# Protein YAE1 homolog (YAE1) in Homo sapiens

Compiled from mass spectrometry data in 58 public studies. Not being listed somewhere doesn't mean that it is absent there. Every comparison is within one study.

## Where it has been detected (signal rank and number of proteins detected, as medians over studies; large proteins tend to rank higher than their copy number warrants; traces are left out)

  BE(2)-C cells — no. 920 of 3500 (1 study)
  HEK293T cells (Homo sapiens with Severe acute respiratory syndrome coronavirus 2) — no. 3400 of 5200 (1 study)
  PC-3 cells — no. 4200 of 7200 (2 studies, 3300 to 5100)
  colon organoids — no. 4400 of 7500 (1 study)
  MCF-7 cells — no. 4400 of 7400 (1 study)
  SK-N-BE(2) cells — no. 4400 of 7600 (1 study)
  K562 cells — no. 4400 of 7100 (3 studies, 3400 to 5000)
  SUM159PT cells — no. 4400 of 6400 (1 study)
  HEK293 cells — no. 5300 of 8300 (6 studies, 2200 to 7400)
  MFM223 and MDA-MB-231 cells — no. 4800 of 6900 (1 study)
  RC-K8 cells — no. 5200 of 7800 (1 study)
  HEK293T cells — no. 5400 of 8500 (5 studies, 2400 to 5800)
  SW480 cells — no. 5500 of 8500 (3 studies, 4700 to 5700)
  SK-MEL-2 cells — no. 5400 of 8000 (1 study)
  COR-L24 cells — no. 5600 of 8500 (1 study)
  foreskin fibroblasts — no. 5800 of 8800 (1 study)
  HCT116 cells — no. 5900 of 9100 (2 studies, 4800 to 7100)
  MDA-MB-468 cells — no. 6500 of 11000 (1 study)
  induced pluripotent stem cells — no. 5900 of 8700 (2 studies, 5500 to 6400)
  embryoid bodies — no. 6100 of 8900 (1 study)

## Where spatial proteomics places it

  cytosol — HEK293 cells

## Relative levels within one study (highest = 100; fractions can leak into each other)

  HCC1187 cells 100, HCC1937 cells 99, HCC1954 cells 88, SK-BR-3 cells 73, down to HCC1569 cells 41
  T47D cells 100, MDA-MB-157 cells 87, CAL-51 cells 73, HCC1143 cells 66, down to SUM149PT cells 52
  MDA-MB-468 cells 100, HCC1937 cells 80, HCC1599 cells 71, MDA-MB-231 cells 69, down to SUM185PE cells 42

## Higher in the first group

  proliferative early-passage human IMR90 lung fibroblasts; Inflachromene (5 days) vs untreated: 1.7× (n=3)
  human induced pluripotent stem cells 201B7 vs human dermal fibroblasts HDF1388 in culture; iPSC 201B7 vs parental dermal fibroblasts: 1.5× (n=3)
  human JMSU1 bladder cancer cells; erdafitinib-resistant vs parental: 1.5× (n=3)
  human K029A melanoma cells; chronic BRAF-inhibitor resistant vs parental, both DMSO-treated: 1.7× (n=3)
  human K029A melanoma cells; pitavastatin plus GGPP vs pitavastatin alone, in BRAF-inhibitor resistant cells: 1.3× (n=3)
  human UM-Chor1 chordoma cells expressing Cas9; TBXT-inhibiting DARPin D4 vs control DARPin E3_5, both with IGFBP3 knockout: 2.2× (n=3)

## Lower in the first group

  human 1BR3-hTERT immortalized fibroblasts; 6 Gy irradiation (48 h) vs untreated, in PBRM1 knockout cells: 1.6× (n=2)
  human 22Rv1 prostate cancer cells vs human RWPE-1 benign prostate epithelial cells; 22Rv1 prostate cancer cells vs benign RWPE-1 cells, both in MEM: 1.5× (n=3)
  human A431 epidermoid carcinoma cells; gefitinib (48 h) vs untreated, both with control siRNA: 1.4× (n=3)
  human A549-ACE2 cells; DZNep vs vehicle, SARS-CoV infected: quantified only in SARS-CoV vehicle (n=4)
  human ALL-SIL T-cell acute lymphoblastic leukemia cells; triciribine (6 h) vs DMSO (6 h): 1.4× (n=4)
  embryoid bodies differentiated from human H9 embryonic stem cells vs human H9 embryonic stem cells; embryoid body differentiation vs undifferentiated stem cells: 1.5× (n=3)
  human HCC827 lung adenocarcinoma cells; gefitinib-resistant HCC827/GR vs parental HCC827: 1.8× (n=3)
  human HCT-116 colon cancer cells; CB039 (24 h) vs DMSO: 1.6× (n=4)
  human HCT116 cells; indisulam (24 h) vs DMSO: 1.8× (n=6)
  human HEK293 cells; BI03058451 (1 µM, 24 h) vs DMSO: 1.5× (n=3)
  human HEK293 cells; cycloheximide (100 µg/ml, 24 h) vs DMSO: 1.4× (n=3)
  human HEK293 cells; CC-885 (1 µM, 24 h) vs DMSO: 1.4× (n=3)
  human HEK293T cells; chronic heat stress 39 °C for 4 days vs 37 °C, wild type: 3.7× (n=3)
  human HEK293T cells; chronic heat stress 39 °C for 1 day vs 37 °C, Hsp90α knockout: 2.3× (n=3)
  human HEK293T cells; chronic heat stress 39 °C for 4 days vs 37 °C, Hsp90α knockout: 2.6× (n=3)
  human HEK293T cells; chronic heat stress 39 °C for 1 day vs 37 °C, Hsp90β knockout: 2× (n=3)
  human HEK293T cells; chronic heat stress 39 °C for 4 days vs 37 °C, Hsp90β knockout: 2.4× (n=3)
  human HT29 colorectal cancer cells; PHD2 and GSTP1 double knockout vs control: 1.6× (n=3)
  induced hepatocytes differentiated from human iPSCs in culture vs human induced pluripotent stem cells; induced hepatocytes vs iPSCs, both control: quantified only in iPSC control (n=5)
  H9 human embryonic stem cells differentiating into induced neurons by NGN2 induction; day 6 vs day 0 of neuronal differentiation: 1.4× (n=2)
  H9 human embryonic stem cells differentiating into induced neurons by NGN2 induction; day 10 vs day 0 of neuronal differentiation: 1.3× (n=2)
  human iPSC-derived cells carrying doxycycline-inducible NGN2, cultured feeder-free; day 7 of neuronal induction vs undifferentiated iPSCs: quantified only in iPSC (n=3)
  human NGN3-inducible iPSC-derived neurons (NGN3m line) differentiated in culture; day 5 vs day 0 of doxycycline-induced NGN3 differentiation: quantified only in Day 0 (n=3)
  human NGN3-inducible iPSC-derived neurons (NGN3m line) differentiated in culture; day 5 vs day 3 of doxycycline-induced NGN3 differentiation: quantified only in Day 3 (n=3)
  human K029A melanoma cells; pitavastatin (24 h) vs DMSO, in BRAF-inhibitor resistant cells: 1.4× (n=3)
  human MCF7 breast cancer cells; tamoxifen-resistant (TAMR) vs parental, both serum-starved and unstimulated: 2.8× (n=3)
  human MCF7 breast cancer cells; long-term estrogen-deprived (LTED) cells in their own estrogen-free medium vs parental cells in normal medium: 1.8× (n=3)
  human MCF7 breast cancer cells; tamoxifen-resistant (TAMR) cells with 4-hydroxytamoxifen vs parental cells in normal medium: 1.7× (n=3)
  human MDA-MB-231 breast cancer cells; palbociclib (7 days) vs DMSO, in serum-containing medium: 1.3× (n=2)
  human NCI-H1944 lung adenocarcinoma cells; IFN-γ (48 h) vs no IFN-γ, both with PTP4A1 siRNA: 1.4× (n=3)
  human PANC-1 pancreatic cancer cells; PRLX-93936 (500 nM, 10 h) vs DMSO: 1.8× (n=3)
  human PaTu-8902 pancreatic cancer cells; 5 uM brequinar (24 h) vs DMSO: 1.8× (n=3)
  human PaTu-8988T pancreatic cancer cells; 5 uM brequinar (24 h) vs DMSO: 1.7× (n=3)
  human PC3 cells; compound T (48 h) vs DMSO: 2.8× (n=3)
  human ReNcell neural stem cells differentiated into neurons; day 8 vs day 0 of neuronal induction, 2D culture: 2.3× (n=2)
  human SW1222 colorectal cancer cells; acidic pH 6.4 vs pH 7.4, both in hypoxia: quantified only in hypoxia pH 7.4 (n=3)
  human SW620 colorectal adenocarcinoma cells vs human SW480 colorectal adenocarcinoma cells; SW620 vs SW480 cells: 1.3× (n=3)